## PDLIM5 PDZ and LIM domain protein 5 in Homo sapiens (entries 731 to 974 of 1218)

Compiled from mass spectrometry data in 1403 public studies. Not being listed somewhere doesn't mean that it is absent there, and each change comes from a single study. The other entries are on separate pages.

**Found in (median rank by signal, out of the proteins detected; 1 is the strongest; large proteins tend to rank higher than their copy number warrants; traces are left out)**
* proximal tubular epithelial cells: no. 2700 of 6400 (1 study)
* RH36 cells: no. 2300 of 4300 (1 study)
* substantia nigra: no. 2500 of 5200 (1 study)
* CHLA-266 cells: no. 1800 of 2700 (1 study)
* iPSC-derived neurons: no. 2900 of 6800 (4 studies, 1900 to 4100)
* TEX cells: no. 2900 of 6800 (1 study)
* KG-1a cells: no. 2700 of 6000 (1 study)
* Ramos cells: no. 2400 of 4500 (5 studies, 1500 to 3100)
* UPMM3 cells: no. 2000 of 3200 (1 study)
* OCI-Ly1 cells: no. 3200 of 7900 (1 study)
* activated CD4+ T cells: no. 2100 of 3400 (1 study)
* AML blasts: no. 2600 of 5000 (1 study)
* UM-UC-3 cells: no. 2600 of 5200 (1 study)
* naive T cells: no. 2700 of 5400 (1 study)
* T cells: no. 2400 of 4200 (2 studies, 1900 to 2800)
* differentiated neural progenitor cells: no. 2900 of 5900 (1 study)
* HMy2.C1R cells: no. 3300 of 7700 (1 study)
* HSC-6 cells: no. 2100 of 3200 (1 study)
* Kasumi-1 cells: no. 2700 of 5000 (2 studies, 2400 to 3000)
* low-density neutrophils: no. 2100 of 3100 (1 study)
* OCI-AML3 cells: no. 3000 of 6000 (1 study)
* frontal cortex: no. 2400 of 4100 (3 studies, 2200 to 2600)
* hepatic progenitor cells: no. 2200 of 3400 (1 study)
* PLB-985 cells: no. 3000 of 5900 (1 study)
* prefrontal cortex: no. 3600 of 8500 (1 study)
* temporal cortex: no. 2900 of 5300 (1 study)
* hepatocyte-like cells: no. 2200 of 3300 (1 study)
* hematopoietic stem cells: no. 2300 of 3500 (1 study)
* leukemic stem/progenitor cells: no. 3500 of 7800 (1 study)
* EOL-1 cells: no. 3000 of 5900 (1 study)
* OVSAHO cells: no. 2800 of 5000 (1 study)
* iPSC-derived neural cells: no. 3600 of 8300 (1 study)
* HEK293A cells: no. 2700 of 4400 (1 study)
* neurons: no. 3100 of 5800 (1 study)
* perirhinal cortex: no. 2800 of 4900 (1 study)
* temporal lobe: no. 2500 of 3800 (1 study)
* mobilized peripheral blood CD34+ cells: no. 3800 of 8300 (1 study)
* MUTZ-3 cells: no. 2700 of 4200 (1 study)
* CD34+ bone marrow cells: no. 2700 of 4100 (1 study)
* SEM cells: no. 3800 of 8100 (1 study)
* SIG-M5 cells: no. 3300 of 5800 (1 study)
* MV4-11 cells: no. 3700 of 7400 (3 studies, 2800 to 4700)
* CaOV3 cells: no. 3000 of 5000 (1 study)
* KMS-34 cells: no. 3000 of 4700 (1 study)
* ES-2 cells: no. 3000 of 4800 (1 study)
* ME-1 cells: no. 3300 of 5800 (1 study)
* RS4;11 cells: no. 3300 of 5800 (1 study)
* cultured adipocytes: no. 3400 of 6000 (1 study)
* NT2-D1 cells: no. 3100 of 5000 (1 study)
* ML-2 cells: no. 3400 of 5800 (1 study)
* dentate gyrus: no. 3200 of 4900 (1 study)
* PEO1 cells: no. 3600 of 6300 (1 study)
* THP-1 macrophages (Homo sapiens with Vaccinia virus): no. 3900 of 7200 (1 study)
* CA1 region of hippocampus: no. 3400 of 5300 (1 study)
* entorhinal cortex: no. 3300 of 4800 (1 study)
* BT40 cells: no. 3200 of 4600 (1 study)
* AML cells: no. 3700 of 5700 (1 study)
* iPSC-derived dopaminergic neurons: no. 4700 of 8800 (1 study)
* KG-1 cells: no. 4000 of 6000 (1 study)
* OV231 cells: no. 4400 of 7200 (1 study)
* COR-L24 cells: no. 4900 of 8500 (1 study)
* 2-cell embryo: no. 4200 of 6100 (1 study)

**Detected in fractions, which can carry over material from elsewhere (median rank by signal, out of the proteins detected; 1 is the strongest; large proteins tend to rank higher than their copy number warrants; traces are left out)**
* skeletal muscle, mitochondria-enriched fraction: no. 100 of 1100 (1 study)
* aorta, heparin cation exchange peak: no. 140 of 1900 (1 study)
* left ventricle, extracellular matrix: no. 47 of 190 (1 study)
* stomach, ultrafiltrate below 10 kDa: no. 150 of 1700 (1 study)
* HUVEC, culture medium: no. 230 of 3100 (1 study)
* cancer-associated myofibroblasts, culture medium: no. 140 of 1000 (1 study)
* seminal plasma, extracellular vesicles: no. 210 of 2200 (1 study)
* myotubes, culture medium: no. 220 of 2500 (1 study)
* Huh7 cells, cytoplasm: no. 350 of 5700 (1 study)
* podocytes, integrin adhesion complexes: no. 87 of 320 (1 study)
* endometrial tumor, extracellular vesicles: no. 150 of 900 (1 study)
* MDA-MB-231 cells, perchloric acid-soluble fraction: no. 120 of 540 (1 study)
* engineered vascular tissue, soluble extract: no. 470 of 8100 (1 study)
* bone marrow mesenchymal stem cells, culture medium: no. 160 of 870 (1 study)
* engineered vascular tissue, ECM-enriched extract (guanidine): no. 480 of 7800 (1 study)
* iPSC-derived cardiac fibroblast matrix, decellularized extracellular matrix: no. 420 of 5700 (1 study)
* fibroblasts, cytosol (Homo sapiens with Murine respirovirus): no. 450 of 5900 (1 study)
* virions (Zaire ebolavirus with Homo sapiens): no. 350 of 3300 (1 study)
* aorta, whole extract: no. 210 of 1200 (1 study)
* LS1034 cells, culture medium: no. 460 of 5700 (1 study)
* fibroblasts, cytosol: no. 500 of 6100 (1 study)
* cerebral cortex, microvessels: no. 510 of 6100 (1 study)
* retinal pigment epithelium, mitochondria-enriched fraction: no. 420 of 4100 (1 study)
* fibroblasts, nucleus: no. 570 of 6600 (1 study)
* blood plasma, depleted of abundant proteins: no. 430 of 3500 (2 studies, 320 to 540)
* fibroblasts, nucleus (Homo sapiens with Murine respirovirus): no. 590 of 6600 (1 study)
* stem cells from human exfoliated deciduous teeth, culture medium: no. 340 of 2100 (1 study)
* iPSC-derived cardiomyocytes, culture medium: no. 290 of 1500 (1 study)
* aorta, anion exchange late peak: no. 270 of 1200 (1 study)
* HCT116 cells, membranes: no. 480 of 3800 (1 study)
* pancreatic cancer cell lines, cell surface: no. 470 of 3600 (1 study)
* HBEC34-KT cells, culture medium: no. 580 of 5000 (1 study)
* lung cancer cell lines, culture medium: no. 530 of 4100 (1 study)
* retina, lysis buffer extract: no. 550 of 4400 (1 study)
* platelets, secretome: no. 370 of 1900 (1 study)
* cancer-associated fibroblasts, culture medium: no. 550 of 4100 (1 study)
* aorta, anion exchange early peak: no. 300 of 1200 (1 study)
* OE21 cells, culture medium: no. 300 of 1200 (1 study)
* glioblastoma cells, culture medium: no. 420 of 2400 (1 study)
* ASC52telo cells, extracellular vesicles: no. 550 of 3700 (1 study)
* LN-308 cells, culture medium: no. 300 of 1100 (1 study)
* MDA-MB-231 cells, culture medium: no. 500 of 2800 (2 studies, 490 to 500)
* bone marrow mesenchymal stromal cells, culture medium: no. 410 of 1900 (1 study)
* liver, RIPA-insoluble fraction: no. 370 of 1600 (1 study)
* PANC-1 cells, extracellular vesicles: no. 480 of 2500 (1 study)
* pancreatic stellate cells, cell surface: no. 410 of 1800 (1 study)
* HUVEC, extracellular matrix deposit: no. 400 of 1700 (1 study)
* trophectoderm stem cells, nanovesicles: no. 450 of 2100 (1 study)
* RPE1 cells, DNA-protein cross-links: no. 460 of 2200 (1 study)
* pancreatic stellate cells, culture medium: no. 460 of 2100 (1 study)
* BJ fibroblasts, protein aggregates: no. 390 of 1500 (1 study)
* foreskin fibroblasts, cytoplasm: no. 800 of 5900 (1 study)
* pancreatic cancer cell lines, culture medium: no. 680 of 4100 (1 study)
* colorectal cancer cell lines, culture medium: no. 680 of 4100 (1 study)
* fibroblasts, organelles (Homo sapiens with Murine respirovirus): no. 870 of 6700 (1 study)
* kidney organoids, cellular fraction: no. 690 of 4100 (1 study)
* dental pulp stem cells, culture medium: no. 520 of 2300 (1 study)
* iPSC-derived astrocytes, culture medium: no. 620 of 3100 (1 study)
* HCT116 cells, culture medium: no. 550 of 2400 (2 studies, 450 to 650)
* fibroblasts, organelles: no. 920 of 6700 (1 study)
* HEK293 cells, soluble fraction: no. 750 of 4300 (1 study)
* HIPEC cells, extracellular vesicles: no. 550 of 2200 (1 study)
* induced pluripotent stem cells, culture medium: no. 460 of 1600 (1 study)
* virions (Human betaherpesvirus 5 with Homo sapiens): no. 510 of 1800 (1 study)
* K562 cells, NP-40-soluble fraction: no. 940 of 5400 (1 study)
* hippocampus, lysis buffer extract: no. 840 of 4300 (1 study)
* HCT116 cells, cytoplasm: no. 700 of 3000 (2 studies, 600 to 810)
* HIPEC cells, extracellular vesicles (Homo sapiens with Human betaherpesvirus 5): no. 620 of 2300 (1 study)
* MDA-MB-231 cells, cytosol: no. 860 of 4200 (1 study)
* liver, low-speed pellet: no. 800 of 3600 (1 study)
* U2OS cells, microtubule-enriched residue: no. 710 of 2800 (1 study)
* trophectoderm stem cells, extracellular vesicles: no. 640 of 2300 (1 study)
* IMR-90 cells, insoluble fraction: no. 1200 of 7300 (1 study)
* brain microvascular endothelial cells, extracellular vesicles: no. 740 of 2900 (1 study)
* amniotic fluid, extracellular vesicles: no. 810 of 3400 (1 study)
* retina, RIPA buffer extract: no. 950 of 4600 (1 study)
* iPSC-derived astrocytes, extracellular vesicles: no. 850 of 3600 (1 study)
* nasal epithelial cells, mucus: no. 890 of 4000 (1 study)
* 16HBE14o- cells, microvesicles: no. 900 of 3800 (1 study)
* A549 cells, early endosomes (Homo sapiens with Influenza A virus): no. 1300 of 7400 (1 study)
* pancreatic ductal adenocarcinoma cells, secretome: no. 820 of 3100 (1 study)
* vascular smooth muscle cells, extracellular vesicles: no. 950 of 3900 (1 study)
* iPSC-derived astrocytes, extracellular vesicles (Homo sapiens with JC polyomavirus): no. 940 of 3600 (1 study)
* bronchial epithelial cells, mucus: no. 1000 of 4000 (1 study)
* MDA-MB-231 cells, nucleus: no. 1100 of 4600 (1 study)
* HNSCC cell lines, culture medium: no. 880 of 3000 (1 study)
* IMR-90 cells, soluble fraction: no. 1400 of 7100 (1 study)
* HEK293F cells, cytoplasm: no. 1300 of 5700 (1 study)
* Huh7 cells, nucleus: no. 1100 of 4200 (1 study)
* spinal cord, synaptoneurosomes: no. 1300 of 5500 (1 study)
* iPSC-derived motor neurons, synaptosomes: no. 1000 of 3300 (1 study)
* SW480 cells, culture medium: no. 1200 of 5100 (1 study)
* colorectal cancer organoids, culture medium: no. 1100 of 3700 (1 study)
* RPE1 cells, chromatin: no. 1200 of 4600 (1 study)
* hippocampus, RIPA buffer extract: no. 1200 of 4200 (1 study)
* naive pluripotent stem cells, chromatin: no. 1400 of 5600 (1 study)
* A549 cells, late endosomes (Homo sapiens with Influenza A virus): no. 1800 of 7200 (1 study)
* angular gyrus, sarkosyl-insoluble fraction: no. 1900 of 7500 (1 study)
* glioblastoma cells, mitochondria-associated membranes: no. 2100 of 7500 (1 study)

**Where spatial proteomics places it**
* dense cytosol: MRC-5 cells, fibroblasts
* cytoplasm: MRC-5 cells, fibroblasts
* cytosol: HFFF2 cells, HEK293 cells, SGBS adipocytes, SGBS preadipocytes

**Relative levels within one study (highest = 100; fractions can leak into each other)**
* thyroid cancer cells 100, pleura cancer cell lines 81, autonomic ganglia cancer cell lines 65, kidney cancer cell lines 57, down to soft tissue cancer cell lines 21
* RERF-LC-KJ cells 100, ABC-1 cells 97, PC-3 cells 31
* BT-549 cells 100, HCC1569 cells 95, HCC1954 cells 80, HCC1937 cells 78, down to MCF7 cells 31
* HCC1143 cells 100, SUM149PT cells 88, CAL-51 cells 79, BT-20 cells 78, down to T47D cells 30
* BT-549 cells 100, MDA-MB-231 cells 70, HCC2157 cells 67, MDA-MB-468 cells 62, down to SUM185PE cells 34
* neural progenitor cells 100, induced pluripotent stem cells 76, cortical neurons 41
* hepatic stellate cells 100, hepatocytes 65, liver sinusoidal endothelial cells 40, Kupffer cells 5
* foreskin fibroblasts 100, embryoid bodies 64, induced pluripotent stem cells 49
* HT-29 cells 100, induced pluripotent stem cells 47, RKO cells 19
* foreskin fibroblasts 100, embryoid bodies 86, embryonic stem cells 47
* foreskin fibroblasts 100, embryoid bodies 61, embryonic stem cells 54
* ECRF24 cells 100, A-498 cells 84, Caki-2 cells 28, Caki-1 cells 21, down to ACHN cells 8
* SET-2 cells 100, HEL92.1.7 cells 68, UT-7 cells 54, PL-21 cells 45, down to NB4 cells 6
* RPMI-7951 cells 100, SH-4 cells 67, SK-MEL-1 cells 56, A375 cells 47, down to SK-MEL-3 cells 33
* BE-13 cells 100, CCRF-SB cells 62, MOLT-16 cells 54, TALL-104 cells 54, down to COG-LL-394h cells 7
* SU.86.86 cells 100, TT cells 33, KYSE-270 cells 30, COR-L24 cells 11
* embryonic stem cells 100, foreskin fibroblasts 97, 2102Ep cells 33
* NUGC cells 100, MKN cells 50, HFE cells 37
* iPSC-derived endothelial cells 100, HUVEC 59, induced pluripotent stem cells 8
* fractions of trophectoderm stem cells: whole 100, nanovesicles 45, extracellular vesicles 31
* CAL-33 cells 100, SK-N-AS cells 82, HEK293T cells 34, Jurkat cells 16
* RPE1 cells 100, HCT116 cells 32, U2OS cells 17, HEK293T cells 14
* Huh7 cells 100, SNU-182 cells 70, SNU-387 cells 60, Hep3B cells 58, down to HLE cells 22
* BLM cells 100, LPS141 cells 95, NCI-H2030 cells 67, NCI-H1975 cells 47, down to Jurkat cells 11
* HPAC cells 100, AsPC-1 cells 84, SW1990 cells 71, PANC-1 cells 30, down to MIA PaCa-2 cells 24
* A549 cells 100, HEK293 cells 54, K562 cells 50, U2OS cells 28, down to RKO cells 7
* Huh7 cells 100, SNU-182 cells 70, SNU-387 cells 59, Hep3B cells 58, down to HLE cells 22
* GIN31 cells 100, astrocytes 70, GIN8 cells 55, GIN28 cells 24
* GIN31 cells membranes 100, GIN8 cells membranes 76, astrocytes membranes 67, GIN28 cells membranes 24
* pancreatic stellate cells 100, PANC-1 and stellate cell co-culture 23, PANC-1 cells 9
* pancreatic stellate cells 100, PANC-1 and stellate cell co-culture 32, PANC-1 cells 11
* KURAMOCHI cells 100, IGROV1 cells 57, SK-OV-3 cells 39, NIH:OVCAR-3 cells 34, down to A2780 cells 14
* gastric tumor stroma 100, gastric tumor tissue immune cells 34, gastric tumor tissue 23
* fractions of neural stem cells: cytosol 100, whole 85, nucleus 37
* BT-549 cells 100, MDA-MB-231 cells 47, MCF10A cells 43
* fractions of HEK293T cells: whole 100, microsomes 86, REEP5-positive ER membrane vesicles 57
* fractions of HEK293T cells: whole 100, microsomes 66, SEC61b-positive ER membrane vesicles 27
* fractions of aorta: heparin cation exchange peak 100, whole extract 73, anion exchange late peak 27

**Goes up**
* human 22Rv1 prostate cancer cells | long-term zinc treatment vs untreated | 1.7-fold (n=3)
* ascending colon biopsies from pediatric patients | ulcerative colitis affected area vs control | 1.9-fold (n=30)
* human ASC/TERT1 adipose-derived mesenchymal stem cells carrying an empty vector | osteogenic induction for 14 days vs growth medium (day 0), mock control cells | 2.7-fold (n=3)
* human ASC/TERT1 adipose-derived mesenchymal stem cells carrying a control shRNA vector | osteogenic induction for 14 days vs growth medium (day 0), control shRNA cells | 1.8-fold (n=3)
* blood plasma fractions of elderly patients after depletion of abundant proteins | activated platelet-rich plasma vs platelet-poor plasma | 3.8-fold (n=32)
* surgically resected breast tissue from patients with triple-negative breast cancer | triple-negative breast tumor vs matched adjacent non-tumor tissue | 2.2-fold (n=9)
* human BT-549 breast cancer cells vs human MCF-10A breast epithelial cells | BT-549 triple-negative breast cancer cells vs non-tumorigenic MCF-10A cells | 2.4-fold (n=9)
* human BxPC-3 pancreatic ductal adenocarcinoma cells | RS-35d (20 µM, 24 h) vs DMSO vehicle | 1.8-fold (n=3)
* human Calu-3 cells | SARS-CoV-2 infection (24 h) vs mock | 1.6-fold (n=3)
* human CD4+ T cells infected in vitro with wild-type HIV-1 | tazemetostat vs DMSO, wild-type HIV-1 infection | 2.3-fold (n=6)
* differentiated epithelial cells of human colon organoids grown in vitro vs stem cells of human colon organoids grown in vitro | differentiated cells vs stem cells | 1.5-fold (n=3)
* cultured human cancer cells carrying mutant p53 R273H | p62 knockdown vs control shRNA | 1.8-fold (n=2)
* cultured human cancer cells carrying mutant p53 R273H | p53 and p62 double knockdown vs control shRNA | 1.8-fold (n=2)
* embryoid bodies differentiated from human H9 embryonic stem cells vs human H9 embryonic stem cells | embryoid body differentiation vs undifferentiated stem cells | 1.8-fold (n=3)
* human HCT116 colorectal cancer cells | CSC-enriched spheroids in serum-free 3D culture vs adherent parental cells in serum-containing medium | 5-fold (n=3)
* mitochondria isolated from human HEK293 cells | GTPBP8 knockout vs wild type | 2.5-fold (n=3)
* human HEK293T cells | chronic heat stress 39 °C for 4 days vs 37 °C, Hsp90α knockout | 1.5-fold (n=3)
* human induced pluripotent stem cells undergoing hepatogenic differentiation | day 12 of hepatogenic differentiation vs day 0 undifferentiated | 1.7-fold (n=4)
* human induced pluripotent stem cells undergoing hepatogenic differentiation | day 12 of HC3X differentiation vs day 0 undifferentiated | 2.2-fold (n=4)
* human induced pluripotent stem cells undergoing hepatogenic differentiation | day 20 of HC3X differentiation vs day 0 undifferentiated | 2.1-fold (n=4)
* human HT-1080 fibrosarcoma cells | elesclomol with CuCl2 vs vehicle (DMSO) | 1.4-fold (n=3)
* induced hepatocytes differentiated from human iPSCs in culture vs human induced pluripotent stem cells | induced hepatocytes vs iPSCs, both control | 1.5-fold (n=5)
* decellularized extracellular matrix deposited by iPSC-derived cardiac fibroblasts | pro-fibrotic conditions (no bFGF, higher seeding density) vs control (bFGF) | 3.9-fold (n=3)
* human iPSC-derived cardiomyocytes | day 60 vs day 5 of maturation, wild type | 34-fold (n=3)
* human iPSC-derived cardiomyocytes | day 60 vs day 5 of maturation, cTnC D65A mutant | 6.4-fold (n=3)
* human iPSC-derived endothelial cells vs human induced pluripotent stem cells | iPSC-derived endothelial cells (day 21) vs undifferentiated iPSCs | 12-fold (n=3)
* human induced pluripotent stem cells differentiated into keratinocytes in culture | day 17 of differentiation vs day 0 | 2.3-fold (n=5)
* human induced pluripotent stem cells differentiated into keratinocytes in culture | passage 0 vs day 17 of differentiation | 2.4-fold (n=5)
* human iPSC-derived (KOLF2.1J) neurons differentiated for 21 days | H1N1 (MOI 5, 48 h) vs mock infection | 1.8-fold (n=3)
* human Ff-I01 iPSCs differentiated into hepatocyte-like cells in 2D culture | day 4 of differentiation vs day 0 iPSCs | 2.1-fold (n=2)
* human Ff-I01 iPSCs differentiated into hepatocyte-like cells in 2D culture | day 17 of differentiation vs day 0 iPSCs | 1.4-fold (n=2)
* human Ff-I01 iPSCs differentiated into hepatocyte-like cells in 2D culture | day 21 of differentiation vs day 0 iPSCs | 3.5-fold (n=3)
* human jejunal enteroids derived from adult stem cells | basal-out suspension culture vs Matrigel culture, both in differentiation medium for 6 days | 1.7-fold (n=4)
* human jejunal enteroids derived from adult stem cells | apical-out suspension culture vs Matrigel culture, both in differentiation medium for 6 days | 3-fold (n=4)
* human JeKo-1 mantle cell lymphoma cells with CRISPR activation | CTL019 CAR-T cells (3 days) vs no CAR-T cells, non-targeting control | 2.3-fold (n=3)
* human K029A melanoma cells | chronic BRAF-inhibitor resistant vs parental, both DMSO-treated | 1.8-fold (n=3)
* lysosomes isolated by Lyso-IP from human K562 CRISPRi cells (total lysosomal extract) | ATP6V1E1 knockdown vs non-targeting control | 1.7-fold (n=3)
* formalin-fixed paraffin-embedded kidney explant tissue from humans | diabetic kidney disease vs non-diseased kidney | 1.5-fold (n=5)
* human LNCaP cells grown in charcoal-stripped serum medium | 10 nM R1881 vs ethanol vehicle | 2.6-fold (n=3)
* airway cells laser-microdissected from human lung tissue sections | fibrotic honeycomb airways vs non-fibrotic control airways | 1.7-fold (n=6)
* monocyte-derived myeloid cells from healthy human blood donors vs monocytes from healthy human blood donors | M1 macrophages vs monocytes | 3.6-fold (n=3)
* monocyte-derived myeloid cells from healthy human blood donors vs monocytes from healthy human blood donors | M2 macrophages vs monocytes | 4.2-fold (n=3)